== PAX1 Paired box protein Pax-1 in Homo sapiens ==

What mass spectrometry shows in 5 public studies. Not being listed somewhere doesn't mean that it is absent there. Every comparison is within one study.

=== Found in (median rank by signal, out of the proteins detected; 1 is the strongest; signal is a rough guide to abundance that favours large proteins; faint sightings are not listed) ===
* prostate cancer cells — no. 5700 of 9600 (1 study)
* prostate cancer organoids — no. 4900 of 7100 (1 study)
* iPSC-derived cardiomyocytes — no. 7400 of 11000 (1 study)

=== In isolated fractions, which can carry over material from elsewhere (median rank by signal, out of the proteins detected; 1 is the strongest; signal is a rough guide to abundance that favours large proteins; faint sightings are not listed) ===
* A549 cells, early endosomes (Homo sapiens with Influenza A virus) — no. 1000 of 7400 (1 study)
* A549 cells, late endosomes (Homo sapiens with Influenza A virus) — no. 1300 of 7200 (1 study)

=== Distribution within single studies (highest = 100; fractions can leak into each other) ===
* esophagus cancer cell lines 100, thyroid cancer cells 64, upper aerodigestive tract cancer cell lines 55, bone cancer cell lines 36, down to soft tissue cancer cell lines 7